Homo sapiens CYLD Ubiquitin carboxyl-terminal hydrolase CYLD

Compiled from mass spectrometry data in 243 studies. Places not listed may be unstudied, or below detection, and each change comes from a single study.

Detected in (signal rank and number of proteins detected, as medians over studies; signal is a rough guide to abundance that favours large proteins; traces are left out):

prefrontal cortex [#1600 of 8500 (1 study)]
naive T cells [#1400 of 5400 (1 study)]
LM3 cells [#1400 of 5300 (1 study)]
LP-1 cells [#1900 of 8100 (1 study)]
OPM-2 cells [#1900 of 8100 (1 study)]
iPSC-derived cortical neurons [#1400 of 4600 (1 study)]
LM2 cells [#1800 of 7400 (1 study)]
memory T cells [#1600 of 5500 (1 study)]
bone marrow mesenchymal progenitor cells [#1300 of 3500 (1 study)]
CA1 region of hippocampus [#1600 of 5300 (1 study)]
skin-derived mast cells [#1400 of 4100 (1 study)]
IMR-32 cells [#1300 of 3200 (1 study)]
CD4+CCR6+ T cells [#1700 of 5000 (1 study)]
cerebral cortex [#1700 of 4700 (2 studies)]
white matter [#2200 of 6900 (1 study)]
temporal cortex [#1900 of 4800 (2 studies, 1600 to 2200)]
entorhinal cortex [#1900 of 4800 (1 study)]
blastocyst [#2100 of 5800 (1 study)]
T cells [#2000 of 5300 (2 studies, 2000 to 2100)]
hTERT RPE-1 cells [#2500 of 7800 (2 studies, 2200 to 2700)]
hippocampus [#1800 of 4200 (3 studies, 1300 to 2300)]
CD8+ CAR-T cells [#2300 of 6400 (1 study)]
perirhinal cortex [#2000 of 4900 (1 study)]
peripheral blood mononuclear cells [#2300 of 6300 (3 studies, 2200 to 3500)]
blood [#1700 of 3400 (1 study)]
MM.1S cells [#2500 of 6900 (4 studies, 2300 to 4200)]
circulating osteoprogenitor cells [#1600 of 2900 (1 study)]
SK-MEL-2 cells [#2500 of 6600 (1 study)]
2-cell embryo [#2400 of 6100 (1 study)]
fibroblasts (Homo sapiens with Murine respirovirus) [#2800 of 7300 (1 study)]
HMy2.C1R cells [#2900 of 7700 (1 study)]
germinal vesicle oocytes [#2600 of 6000 (1 study)]
induced regulatory T cells [#2000 of 3500 (1 study)]
JJN-3 cells [#3100 of 8400 (1 study)]
placenta barrier model [#2800 of 7000 (1 study)]
substantia nigra [#2400 of 5000 (2 studies, 1400 to 3400)]
CD4+ T cells [#3000 of 7700 (2 studies, 1500 to 4400)]
blood neutrophils [#2100 of 4000 (5 studies, 1900 to 2500)]
liver [#2900 of 7000 (2 studies, 770 to 5100)]
cerebral organoids [#3000 of 7200 (2 studies, 1100 to 4900)]
neutrophils [#2500 of 5000 (1 study)]
mesangial cells [#2900 of 6800 (1 study)]
fibroblasts [#2900 of 6800 (3 studies, 2800 to 4200)]
activated CD4+ T cells [#2100 of 3400 (1 study)]
premotor cortex [#2200 of 3700 (1 study)]
iPSC-derived macrophages [#3100 of 7200 (2 studies, 2700 to 3500)]
middle temporal gyrus [#2100 of 3200 (1 study)]
platelets [#2200 of 3300 (2 studies, 2000 to 2400)]
1BR3-hTERT cells [#3200 of 7400 (1 study)]
skeletal muscle fibers [#2100 of 3200 (1 study)]
sperm [#2700 of 5000 (3 studies, 2100 to 3000)]
RC-K8 cells [#3400 of 7800 (1 study)]
soleus muscle [#3000 of 5800 (1 study)]
iPSC-derived microglia [#3200 of 6700 (2 studies, 2700 to 3700)]
iPSC-derived dopaminergic neurons [#3600 of 8800 (1 study)]
CD34+ hematopoietic stem/progenitor cells [#3300 of 7000 (1 study)]
mesenchymal stem cells [#3200 of 6900 (2 studies, 2700 to 3800)]
T2 cells [#2700 of 4700 (1 study)]
CD4+ CAR-T cells [#2800 of 5100 (1 study)]
Hs 578T cells [#3000 of 5500 (1 study)]
bone marrow plasma cells [#3200 of 5900 (1 study)]
AML cells [#3100 of 5700 (1 study)]
SNU-423 cells [#3400 of 6600 (1 study)]
MRC-5 cells (Homo sapiens with Simian adenovirus Y25 with Severe acute respiratory syndrome coronavirus 2) [#3200 of 5900 (1 study)]
MRC-5 cells [#3200 of 5900 (1 study)]
patient-derived tumoroids [#3400 of 6600 (1 study)]
skin fibroblasts [#3600 of 7300 (2 studies, 3400 to 3900)]
THP-1 macrophages (Homo sapiens with Vaccinia virus) [#3600 of 7200 (1 study)]
cortical organoids [#3400 of 6100 (1 study)]
BT-20 cells [#3900 of 8100 (1 study)]
U251 cells [#3600 of 6600 (2 studies, 3500 to 3600)]
testis [#3300 of 5700 (1 study)]
iPSC-derived neurons [#3900 of 7600 (2 studies, 3000 to 4700)]
SaOS-2 cells [#3300 of 5400 (2 studies, 2100 to 4400)]
glioblastoma cells [#4100 of 8700 (2 studies, 3700 to 4600)]
synovial membrane [#3800 of 7000 (1 study)]
HFFF-TERT fibroblasts [#3600 of 6400 (2 studies)]
iPSC-derived neural cells [#4100 of 8300 (1 study)]
hippocampal graft (Homo sapiens with Mus musculus) [#4100 of 7600 (1 study)]
THP-1 macrophages [#3700 of 6300 (2 studies, 3600 to 3800)]
HFFF-TERT fibroblasts (Homo sapiens with Vaccinia virus) [#3700 of 6500 (2 studies, 3700 to 3800)]
frontal cortex [#3300 of 5100 (2 studies, 2100 to 4600)]
HFFF-TERT fibroblasts (Homo sapiens with human cytomegalovirus) [#3600 of 5800 (1 study)]
brain [#3400 of 5100 (1 study)]
valve interstitial cells [#4100 of 7600 (1 study)]
dentate gyrus [#3300 of 4900 (1 study)]
U-87 MG cells [#4100 of 7400 (3 studies, 910 to 5100)]
induced pluripotent stem cells [#4200 of 7800 (3 studies, 1600 to 5300)]
MDA-MB-231 cells [#4100 of 7000 (4 studies, 4000 to 5200)]
Jurkat cells [#4200 of 7600 (2 studies, 3200 to 5300)]
articular chondrocytes [#4100 of 7200 (1 study)]
kidney tubular epithelial cells [#4700 of 9200 (1 study)]
HCT116 cells [#5100 of 11000 (1 study)]
induced neurons [#4300 of 7600 (3 studies, 3500 to 5100)]
OCI-Ly1 cells [#4400 of 7900 (1 study)]
lung [#4900 of 9800 (2 studies, 3600 to 6100)]
HEK293 cells [#4600 of 8800 (8 studies, middle half 3900 to 5600)]
OVCAR-8 cells [#3800 of 6000 (1 study)]
pancreatic tumor [#4500 of 8200 (2 studies, 4500 to 4600)]
lymphoma cell lines [#4800 of 9100 (1 study)]
KBM-7 cells [#4400 of 7500 (1 study)]
HT-1080 cells [#4600 of 8200 (3 studies, 2700 to 5700)]
monocyte-derived macrophages [#3900 of 5700 (1 study)]
organotypic epidermis [#4200 of 6700 (1 study)]
adrenal gland [#4300 of 6900 (2 studies, 3500 to 5100)]
HaCaT cells (Homo sapiens with Human alphaherpesvirus 1) [#4300 of 6600 (1 study)]
TIG-3 cells [#4300 of 6700 (1 study)]
HaCaT cells [#4300 of 6600 (1 study)]
HFFF-TERT fibroblasts (Homo sapiens with Human betaherpesvirus 5) [#4400 of 7000 (2 studies, 3500 to 5400)]
SH-SY5Y cells [#5200 of 9400 (5 studies, 2800 to 6300)]
TEX cells [#4400 of 6800 (1 study)]
H441 cells [#4700 of 7600 (1 study)]
iPSC-derived neuronal cells [#4700 of 7600 (1 study)]
A-498 cells [#4600 of 7400 (1 study)]
osteoblasts [#4500 of 7100 (1 study)]
myocardium [#4200 of 6000 (1 study)]
LS180 cells [#5600 of 11000 (1 study)]
D283 Med cells [#5300 of 9600 (1 study)]
SW480 cells [#5000 of 8500 (1 study)]
ARPE-19 cells [#4900 of 8300 (1 study)]
NB1 cells [#5000 of 8300 (2 studies, 3800 to 6100)]
RKO cells [#4600 of 7300 (1 study)]
Hep3B2.1-7 cells [#4400 of 6600 (1 study)]
leukemic stem/progenitor cells [#4800 of 7800 (1 study)]
K029A cells [#4500 of 6600 (1 study)]
medulloblastoma [#5000 of 8200 (1 study)]
bone marrow mesenchymal stem cells [#4600 of 7100 (1 study)]
cardiac endothelial cells [#5100 of 8400 (1 study)]
medulloblastoma tumor [#5000 of 8300 (1 study)]
pancreatic neuroendocrine neoplasm [#4600 of 7000 (1 study)]
head and neck squamous cell carcinoma tumor [#5300 of 9200 (1 study)]
Flp-In T-REx 293 cells [#5100 of 8300 (1 study)]
fibroblasts (Homo sapiens with Human betaherpesvirus 5) [#4600 of 6900 (1 study)]
MV4-11 cells [#5200 of 8400 (2 studies, 5000 to 5400)]
Huh7 cells [#5900 of 11000 (1 study)]
embryonic stem cells [#5400 of 9000 (1 study)]
retinal pigment epithelium [#4800 of 7100 (1 study)]
liver endothelial cells [#5200 of 8400 (1 study)]
LNCaP cells [#5400 of 8800 (1 study)]
aortic endothelial cells [#5300 of 8600 (1 study)]
dermal fibroblasts [#5000 of 7500 (2 studies, 4200 to 5800)]
HEK293T cells [#5200 of 8300 (4 studies, 3700 to 5800)]
foreskin fibroblasts [#4900 of 7200 (1 study)]
glioma stem cells [#5300 of 8500 (2 studies, 4000 to 6700)]
blood outgrowth endothelial cells [#5300 of 8300 (1 study)]
cholangiocytes [#5000 of 7500 (1 study)]
embryoid bodies [#5500 of 9000 (1 study)]
lung endothelial cells [#5400 of 8500 (1 study)]
HMC3 cells [#5400 of 8200 (1 study)]
NCI-H929 cells [#5500 of 8500 (1 study)]
colorectal tumor [#6000 of 10000 (1 study)]
brain endothelial cells [#5500 of 8500 (1 study)]
kidney endothelial cells [#5600 of 8500 (1 study)]
U2OS cells [#5900 of 9300 (2 studies, 5100 to 6600)]
NALM-6 cells [#5500 of 8100 (1 study)]
A549 cells [#5500 of 8100 (3 studies, 4700 to 6200)]
PC-3 cells [#5900 of 9000 (1 study)]
A549 cells (Homo sapiens with Influenza A virus) [#5800 of 8800 (2 studies, 5800 to 5900)]
mobilized peripheral blood CD34+ cells [#5700 of 8300 (1 study)]
HUVEC [#6000 of 8900 (2 studies, 5400 to 6500)]
1321N1 cells [#6600 of 11000 (1 study)]
SK-MEL-28 cells [#6700 of 11000 (1 study)]
MDA-MB-468 cells [#6800 of 11000 (1 study)]
iPSC-derived cardiomyocytes [#6900 of 11000 (1 study)]
Merkel cell carcinoma xenograft tumor (Homo sapiens with Mus musculus) [#6900 of 11000 (1 study)]

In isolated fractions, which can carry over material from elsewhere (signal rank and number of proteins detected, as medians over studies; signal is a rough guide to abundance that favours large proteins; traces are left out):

brain, sarkosyl-insoluble fraction [#440 of 2500 (1 study)]
cerebral cortex, sarkosyl-insoluble fraction [#420 of 1800 (1 study)]
angular gyrus, sarkosyl-insoluble fraction [#1100 of 7500 (1 study)]

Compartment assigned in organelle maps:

cytosol [NCI-H2009 cells, HEK293 cells, SGBS adipocytes, SGBS preadipocytes]
cytosol, including cytoskeleton [HCC827 cells]

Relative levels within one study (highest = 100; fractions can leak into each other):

BT-20 cells 100, SUM149PT cells 85, HCC1419 cells 54, HCC38 cells 50, down to MCF7 cells 33
foreskin fibroblasts 100, embryonic stem cells 48, embryoid bodies 47
TALL-104 cells 100, CCRF-SB cells 69, COG-LL-356h cells 61, Kasumi-10 cells 51, down to HPB-ALL cells 10

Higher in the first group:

interferon gamma vs untreated, in cultured human brain endothelial cells: 1.5x (n=3)
14 days of differentiation (PBS) vs undifferentiated, in human neural stem cells differentiated in culture for 14 days vs human neural stem cells in culture: quantified only in PBS (n=3)
chronic heat stress 39 °C for 4 days vs 37 °C, wild type, in human HEK293T cells: 1.6x (n=3)
chronic heat stress 39 °C for 4 days vs 37 °C, Hsp90α knockout, in human HEK293T cells: 1.6x (n=3)
miR-34a vs negative control siRNA, in human HEK293T cells: 1.4x (n=5)
abasic-modified miR-34a vs negative control siRNA, in human HEK293T cells: 1.4x (n=5)
PSTK knockout vs wild type, in human HT-1080 cells: 2.3x (n=5)
replicative senescent vs proliferative, in NP-40-soluble fraction of human IMR90 lung fibroblasts: 2.9x (n=4)
Ngn2-induced neurons (18 days) vs hiPSCs, in human hiPSC-derived Ngn2-induced neurons vs human hiPSCs: 3.1x (n=2)
day 4 vs day 0 of neuronal differentiation, in H9 human embryonic stem cells differentiating into induced neurons by NGN2 induction: 1.4x (n=2)
day 6 vs day 0 of neuronal differentiation, in H9 human embryonic stem cells differentiating into induced neurons by NGN2 induction: 1.4x (n=2)
day 8 vs day 0 of neuronal differentiation, in H9 human embryonic stem cells differentiating into induced neurons by NGN2 induction: 1.3x (n=2)
day 10 vs day 0 of neuronal differentiation, in H9 human embryonic stem cells differentiating into induced neurons by NGN2 induction: 1.5x (n=2)
day 12 vs day 0 of neuronal differentiation, in H9 human embryonic stem cells differentiating into induced neurons by NGN2 induction: 1.7x (n=2)
day 7 of neuronal induction vs undifferentiated iPSCs, in human iPSC-derived cells carrying doxycycline-inducible NGN2, cultured feeder-free: 4.8x (n=3)
day 14 of neuronal induction vs undifferentiated iPSCs, in human iPSC-derived cells carrying doxycycline-inducible NGN2, cultured feeder-free: 5.5x (n=3)
day 7 of neuronal differentiation vs undifferentiated iPSCs, in human KOLF2.1J iPSCs differentiated into neurons in culture: 2.9x (n=5)
day 10 of neuronal differentiation vs undifferentiated iPSCs, in human KOLF2.1J iPSCs differentiated into neurons in culture: 5.1x (n=5)
day 14 of neuronal differentiation vs undifferentiated iPSCs, in human KOLF2.1J iPSCs differentiated into neurons in culture: 6.7x (n=5)
day 21 of neuronal differentiation vs undifferentiated iPSCs, in human KOLF2.1J iPSCs differentiated into neurons in culture: 7.3x (n=5)
day 28 of neuronal differentiation vs undifferentiated iPSCs, in human KOLF2.1J iPSCs differentiated into neurons in culture: 7x (n=5)
chronic BRAF-inhibitor resistant vs parental, both DMSO-treated, in human K029A melanoma cells: 1.6x (n=3)
palbociclib (7 days) vs DMSO, in serum-containing medium, in human MDA-MB-231 breast cancer cells: 1.4x (n=2)
IGF1 supplementation vs none, day 3 of differentiation, in primary human myotubes differentiated in culture from skeletal muscle myoblasts in serum-free medium: 2.1x (n=4)
IFN-γ (24 h) vs no IFN-γ, both with negative control siRNA, in human NCI-H1944 lung adenocarcinoma cells: 1.7x (n=3)
IFN-γ (48 h) vs no IFN-γ, both with negative control siRNA, in human NCI-H1944 lung adenocarcinoma cells: 1.5x (n=3)
IFN-γ (24 h) vs no IFN-γ, both with PTP4A1 siRNA, in human NCI-H1944 lung adenocarcinoma cells: 1.8x (n=3)
IFN-γ (48 h) vs no IFN-γ, both with PTP4A1 siRNA, in human NCI-H1944 lung adenocarcinoma cells: 1.6x (n=3)
prostratin vs untreated, in human U1 promonocytic cells latently infected with HIV-1: 1.5x (n=3)
1 nM R1881 for 28 h vs DMSO, in human VCaP prostate cancer cells after 2 days in hormone-deprived medium: quantified only in R1881 28 h (n=3)
reconditioning with whole blood vs decellularized, in tissue-engineered human veins: 1.5x (n=15)

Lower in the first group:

22Rv1 prostate cancer cells vs benign RWPE-1 cells, both in MEM, in human 22Rv1 prostate cancer cells vs human RWPE-1 benign prostate epithelial cells: quantified only in RWPE-1 MEM (n=3)
gemcitabine plus JNK-IN-8 vs gemcitabine alone, in human A375 melanoma cells: quantified only in gemcitabine (n=3)
EBV infection (7 days) vs uninfected, in primary B cells isolated from human peripheral blood and cultured: 1.5x (n=3)
EBV infection (14 days) vs uninfected, in primary B cells isolated from human peripheral blood and cultured: 1.3x (n=3)
CB039 (24 h) vs DMSO, in human HCT-116 colon cancer cells: 1.5x (n=4)
COX6B1 knockout vs wild type, in human HEK293 cells: quantified only in Wild type (n=3)
iPSC 201B7 vs parental dermal fibroblasts, in human induced pluripotent stem cells 201B7 vs human dermal fibroblasts HDF1388 in culture: quantified only in Fibroblasts (n=3)
CD44 siRNA knockdown vs control, in human MDA-MB-468 breast cancer cells: 1.4x (n=3)
100 nM crenolanib vs DMSO control, in extracellular vesicles secreted by human MOLM-14 acute myeloid leukemia cells: 2.5x (n=3)
10 nM crenolanib plus 50 nM HPI-1 vs DMSO control, in extracellular vesicles secreted by human MOLM-14 acute myeloid leukemia cells: 2x (n=3)
ATG9A knockout vs sgGAL4 control, in human OVCAR-8 ovarian cancer cells: 1.9x (n=3)
day 59 duct-like organoids vs day 13 pancreatic progenitors, in pancreatic cells differentiated in vitro from human embryonic stem cell line HUES8: 1.3x (n=3)
PC3 prostate cancer cells vs benign RWPE-1 cells, both in MEM, in human PC3 prostate cancer cells vs human RWPE-1 benign prostate epithelial cells: quantified only in RWPE-1 MEM (n=3)
H2O2 (60 min) vs untreated, in chromatin fraction of human U2OS cells: 2x (n=4)

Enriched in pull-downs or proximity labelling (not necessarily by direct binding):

HA-Ub-PA probe pull-down vs no-probe control, in anti-HA pull-downs of lysate from human BT549 breast cancer cells: quantified only in HA-Ub-PA probe (n=2)
N-terminally tagged ULK1 proximity labeling vs HA-miniTURBO-GFP, in miniTURBO proximity-labeling pull-downs from human cells stably expressing HA-miniTURBO constructs: 2.8x (n=3)
C-terminally tagged ULK1 proximity labeling vs HA-miniTURBO-GFP, in miniTURBO proximity-labeling pull-downs from human cells stably expressing HA-miniTURBO constructs: 2.4x (n=3)
biotin labeling vs no biotin, both after bafilomycin A1 pretreatment, in streptavidin pull-downs from human cells expressing miniTurbo-OPTN-GFP: 9.9x (n=4)
Ub-ADPr probe pull-down vs Ub75 control probe, without H2O2, in streptavidin pull-downs of biotinylated ubiquitin probes from human cell lysate: quantified only in Ub-ADPr no H2O2 (n=3)
FLAG-TurboID-UPF1 vs FLAG-TurboID alone, in SMG7 knockout cells, in streptavidin pull-downs of biotinylated proteins from human Flp-In T-REx 293 cells expressing FLAG-TurboID constructs: quantified only in UPF1 SMG7 KO (n=3)
Kir2.1 Δ314-315 mutant BioID vs transmembrane control BioID, in BirA*-FLAG bait BioID streptavidin pull-downs from human Flp-In T-REx 293 cells: 3.6x (n=3)
BirA*-FLAG-HDLBP induced (doxycycline) vs uninduced, both with biotin, in streptavidin pull-downs of biotinylated proteins from human HEK293 Flp-In T-REx cells carrying BirA*-FLAG-HDLBP: quantified only in HDLBP BioID (n=2)
RNPS1 C-terminal deletion-TurboID vs NLS-TurboID control, in streptavidin pull-downs of biotinylated proteins from human HEK293 Flp-In T-REx cells expressing FLAG-TurboID constructs: 2.1x (n=4)
HA-miniTurboID-DPP9 pull-down vs DPP9 knockout cells without bait, in streptavidin pull-downs of biotinylated proteins from human HEK293 DPP9 knockout Flp-In T-REx cells: quantified only in mTB-DPP9 bait (n=3)
HA-miniTurboID-DPP9 S730A pull-down vs cells without bait, both with thapsigargin, in streptavidin pull-downs of biotinylated proteins from human HEK293 DPP9 knockout Flp-In T-REx cells: quantified only in mTB-DPP9 S730A bait (n=2)
TwinStrep-AMPK alpha1 pull-down vs vector control pull-down, in Strep affinity pull-downs from human HEK293T cells: 4x (n=3)
N-terminal BirA-PAX3-FOXO1 proximity labelling vs BirA alone, in streptavidin pull-downs of biotinylated proteins from human HEK293T cells: quantified only in N-BirA PAX3-FOXO1 (n=4)
C-terminal BirA-PAX3-FOXO1 proximity labelling vs BirA alone, in streptavidin pull-downs of biotinylated proteins from human HEK293T cells: quantified only in C-BirA PAX3-FOXO1 (n=4)
PSMA4-BirA* pull-down vs BirA* alone, in streptavidin pull-downs from human HEK293T (Flp-In T-REx 293) cells with tetracycline-induced expression of the biotin ligase BirA*, grown with biotin: 3.4x (n=4)
PSMC2-BirA* pull-down vs BirA* alone, in streptavidin pull-downs from human HEK293T (Flp-In T-REx 293) cells with tetracycline-induced expression of the biotin ligase BirA*, grown with biotin: 6.5x (n=4)
BioID-Myc-EYA4 pull-down vs BioID-Myc alone, in streptavidin pull-downs of biotinylated proteins from human HEK293T cells expressing BioID-Myc constructs: 2.9x (n=4)
TRMT112-BirA* pull-down vs BirA* alone, in BioID streptavidin pull-downs from human HEK293T cells: 4x (n=5)
BirA*-OPTN pull-down vs BirA* alone, in streptavidin pull-downs from human hTERT RPE-1 cells after biotin labelling: 2.4x (n=3)
OPTN-BirA* pull-down vs BirA* alone, in streptavidin pull-downs from human hTERT RPE-1 cells after biotin labelling: 7.8x (n=2)
OPTN E50K-BirA* pull-down vs BirA* alone, in streptavidin pull-downs from human hTERT RPE-1 cells after biotin labelling: 11x (n=2)
BirA-YAP pull-down vs BirA empty, in streptavidin BioID pull-downs from human LX-2 hepatic stellate cells: 2.1x (n=3)
BirA-TAZ pull-down vs BirA empty, in streptavidin BioID pull-downs from human LX-2 hepatic stellate cells: 2.8x (n=3)
biotinylated TNF pulldown vs unlabeled TNF control, in TNF receptor complexes pulled down with TNF from human melanoma cells: 13x (n=3)
BirA-KINDLIN3 vs wild type, both with biotin, in streptavidin pull-downs from human NB4 promyelocytic leukemia cells differentiated with ATRA for 7 days: quantified only in BirA-KINDLIN3 + biotin (n=3)
TurboID-CSN5 with biotin vs without biotin, in streptavidin pull-downs from human RPMI8226 cells expressing TurboID-CSN5: 7.2x (n=3)
HA-Ub-PA probe pull-down vs no-probe control, in anti-HA pull-downs from human SH-SY5Y neuroblastoma cell lysates: quantified only in probe, DMSO (n=2)
MX2-TurboID fusion vs TurboID released from MX2 (T2A control), no interferon, in streptavidin pull-downs of biotinylated proteins from human U87-MG cells expressing doxycycline-induced MX2 constructs with TurboID: 2.3x (n=4)
MX2-TurboID fusion vs TurboID released from MX2 (T2A control), both infected with HSV-1, in streptavidin pull-downs of biotinylated proteins from human U87-MG cells expressing doxycycline-induced MX2 constructs with TurboID: 2.3x (n=4)

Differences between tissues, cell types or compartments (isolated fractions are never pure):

late vs early endosomes, infected without amphotericin B, in Homo sapiens A549 cells: 1.6x higher (n=3)
nucleus vs cytosol, resting cells, in Homo sapiens CD4+ T cells: 4.7x lower (n=3)
membrane/organelle fraction vs cytosol, resting cells, in Homo sapiens CD4+ T cells: 3.2x lower (n=3)
foreskin fibroblasts vs H9 embryonic stem cells, in Homo sapiens: 1.5x higher (n=3)
foreskin fibroblasts vs HS980 embryonic stem cells, in Homo sapiens: 2.1x higher (n=3)
nuclear vs cytoplasmic fraction, mock-infected, in Homo sapiens foreskin fibroblasts: 3x higher (n=3)
immortalized HCMEC/D3 cells vs primary HBMVEC, in Homo sapiens: 2.1x higher (n=3)
100,000 g pellet vs 10,000 g pellet, in extracellular vesicles from conditioned medium of human Jurkat cells: 2.7x lower (n=3)

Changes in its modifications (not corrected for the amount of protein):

S13 phosphorylation (Q9NQC7): 10% serum (10 min) vs untreated, in human cardiac myocytes (HCM) in culture: 29x higher (n=4)
S399 phosphorylation (Q9NQC7): CRP-XL (10 µg/ml, 5 min) vs resting, in washed blood platelets from healthy adult volunteers: 1.3x lower (n=5)
S399 phosphorylation (Q9NQC7): okadaic acid vs untreated, in human retinal pigment epithelial cells: 3x lower (n=3)
S418 phosphorylation (Q9NQC7): 30 min anti-IgM stimulation vs unstimulated, both with DMSO solvent, in human BL-2 Burkitt lymphoma cells: 1.5x lower (n=2)
S418 phosphorylation (Q9NQC7): 10% serum (10 min) vs untreated, in human HaCaT cells: 2.4x higher (n=4)
S418 phosphorylation (Q9NQC7): Salmonella infection (2 h) vs uninfected, in human HCT116 cells: 2x higher (n=3)
S418 phosphorylation (Q9NQC7): DYRK1A(WT)-SFB overexpression vs parental, in human RPE-1 retinal pigment epithelial cells: 1.6x lower (n=4)
S418 phosphorylation (Q9NQC7): SCF (30 min) vs untreated, in human skin-derived mast cells cultured from skin: 4.2x lower (n=3)
S418 phosphorylation (Q9NQC7): SCF (30 min) vs untreated, in human skin-derived mast cells cultured from foreskin tissue: 4.2x lower (n=3)
S418 and/or S422 phosphorylation (Q9NQC7): cisplatin for 24 h vs untreated, V5-CT45 cells, in human OVCAR5 ovarian cancer cells: quantified only in CT45 cisplatin 24h (n=4)
S418 and/or S422 phosphorylation (Q9NQC7): okadaic acid vs untreated, in human retinal pigment epithelial cells: 14x higher (n=3)
S422 phosphorylation (Q9NQC7): 30 min anti-IgM stimulation vs unstimulated, both with DMSO solvent, in human BL-2 Burkitt lymphoma cells: 1.5x lower (n=2)
S422 phosphorylation (Q9NQC7): 10% serum (10 min) vs untreated, in human ML-1 cells: 1.7x higher (n=4)
Y566 phosphorylation (Q9NQC7): 10% serum (10 min) vs untreated, in human cardiac myocytes (HCM) in culture: 9.6x higher (n=4)